Title: Small-molecule content of wild-type Escherichia coli grown in M9 minimal medium

Wild-type Escherichia coli was grown in M9 minimal medium at 37 °C to late exponential phase. The cells were pelleted, extracted with cold acetonitrile–isopropanol–water, and the extracts were derivatized with methoxyamine and a silylating agent for GC-TOF mass spectrometry. The strain served as the wild-type comparison for a yjeF knockout in the same study.

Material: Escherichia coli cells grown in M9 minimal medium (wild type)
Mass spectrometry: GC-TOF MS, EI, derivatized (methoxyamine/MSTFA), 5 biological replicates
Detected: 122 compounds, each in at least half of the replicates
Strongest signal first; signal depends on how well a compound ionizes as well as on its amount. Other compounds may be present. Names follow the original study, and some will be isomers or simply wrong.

Putrescine; Phosphate; Alanine; Pyrophosphate; Pyroglutamic acid; Glutamic acid; Orotic acid; 4-Aminobutyric acid; Norvaline; 3-Phosphoglyceric acid.
Malic acid; Aspartic acid; Succinic acid; GABA; Proline; AMP; Uracil; N-Acetylaspartic acid; Valine; Thymine.
Palmitic acid; Fumaric acid; Pyruvic acid; Leucine; Cysteinylglycine; Mannose 6-phosphate; Tyrosine; N-Methylalanine; Glucose 1-phosphate; Glycine.
Glycerol 3-phosphate; Ornithine; Lauric acid; Norleucine; N-Carbamoylaspartic acid; 2-Pyrrolidinone; Ethanolamine; TMP; Myristic acid; Lysine.
Serine; Pelargonic acid; Glyceric acid; Citric acid; Ala-Ala; Glutamine; Fructose; Phosphoethanolamine; Glucose 6-phosphate; Mannose.
Threonine; Adenine; Nicotinamide; Isoleucine; Benzoic acid; CMP; Hypoxanthine; Xanthine; Oleic acid; Lactic acid.
Phenylalanine; Fructose 6-phosphate; Glycolic acid; Ribose; Adenosine; p-Cresol; 6-Deoxyglucose; Heptadecanoic acid; Tryptophan; Glucose.
Pentadecanoic acid; Hexose 6-phosphate; Methionine; Inosine monophosphate; Palmitoleic acid; Ethyl succinate; Arachidic acid; 2-Hydroxybutyric acid; UDP-N-acetylglucosamine; Homoserine.
Cysteine; beta-Alanine; MG 16:0; Cyclohexylamine; Citramalic acid; Maltose; UDP-glucuronic acid; Spermidine; Fructose 1-phosphate; Glutathione.
MG 18:0; Inosine; O-Acetylserine; Pantothenic acid; Shikimic acid; Hydroxycarbamic acid; 3-Hydroxypalmitic acid; 4-Hydroxybenzoic acid; Maltotriose; Octanol.
Ribose 5-phosphate; Bisphosphoglyceric acid; Aminomalonic acid; Thymidine; Methyl galactoside; Capric acid; Xylulose; 2-Isopropylmalic acid; Nicotinic acid; Ethanolamine phosphate.
2-Hydroxyglutaric acid; Oxalic acid; Hexose; Guanosine; 1,5-Anhydroglucitol; 1,6-Anhydro-D-galactose or 3,6-Anhydrogalactose; Xylose; Galactose 6-phosphate; Gluconic acid; 4-Hydroxyphenylacetic acid.
Sucrose; Phenylacetic acid.

Pyroglutamic acid is partly an artifact of glutamine and glutamate cyclizing during silylation, so its level overstates what the cells contain.